== EVA1C – Protein eva-1 homolog C, Homo sapiens [P58658] ==

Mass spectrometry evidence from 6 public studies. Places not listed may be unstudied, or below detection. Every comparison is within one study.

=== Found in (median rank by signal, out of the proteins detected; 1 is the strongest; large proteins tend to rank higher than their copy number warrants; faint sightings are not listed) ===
- iris [rank 1800 of 2800 (1 study)]
- A549 cells [rank 4200 of 6200 (1 study)]

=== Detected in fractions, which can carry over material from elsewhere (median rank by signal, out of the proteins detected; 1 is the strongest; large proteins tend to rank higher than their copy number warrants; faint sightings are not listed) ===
- A549 cells, early endosomes (Homo sapiens with Influenza A virus) [rank 1600 of 7400 (1 study)]

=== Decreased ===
- small extracellular vesicles from the supernatant of human iPSC-derived astrocytes | JC polyomavirus infection (day 21) vs mock infection | 5.1-fold (n=4)
- early-stage non-small cell lung cancer tumours | large cell carcinoma vs adenocarcinoma | 1.4-fold (n=22)

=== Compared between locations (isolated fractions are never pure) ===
- Homo sapiens A549 cells | late vs early endosomes, infected without amphotericin B | 2.6-fold lower (n=3)
- cortical brain tissue of healthy adult humans | isolated cerebral vessels vs bulk cortical tissue | quantified only in Isolated vessels (n=4)